Title: SYT17, Synaptotagmin-17, Sus scrofa

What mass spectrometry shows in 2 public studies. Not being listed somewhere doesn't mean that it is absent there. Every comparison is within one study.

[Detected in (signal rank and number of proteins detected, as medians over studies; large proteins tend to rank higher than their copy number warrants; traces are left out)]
  caudate nucleus  no. 2900 of 5100 (1 study)
  cerebral cortex  no. 3000 of 4600 (1 study)
  pituitary gland  no. 3900 of 6400 (1 study)